## TTC13 (TPR_REGION domain-containing protein) in Gallus gallus

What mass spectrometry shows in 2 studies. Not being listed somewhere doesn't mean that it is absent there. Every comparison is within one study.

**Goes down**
* chondrogenic micromass cultures from chicken embryonic limb bud chondroprogenitor cells | day 6 vs day 1 of chondrogenic culture | 1.7x (n=3)

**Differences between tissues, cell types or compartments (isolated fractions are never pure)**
* Gallus gallus embryo cells | migrasomes (collagen) vs cell body | 3.1x higher (n=3)
* Gallus gallus embryo cells | migrasomes (trypsin) vs cell body | 2.4x higher (n=2)